**Follistatin-related protein 4 (Fstl4), Mus musculus [Q5STE3]**

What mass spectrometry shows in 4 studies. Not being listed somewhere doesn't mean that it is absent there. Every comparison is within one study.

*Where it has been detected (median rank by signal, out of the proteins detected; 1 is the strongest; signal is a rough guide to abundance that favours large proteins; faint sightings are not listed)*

* mini-oocytes | rank 1400 of 6000 (1 study)
* full-grown oocytes | rank 2300 of 4200 (1 study)
* primary neurons | rank 4800 of 9200 (1 study)
* cortical neurons | rank 4800 of 8600 (1 study)
* anterior presomitic mesoderm | rank 5300 of 7800 (1 study)
* posterior presomitic mesoderm | rank 5300 of 7800 (1 study)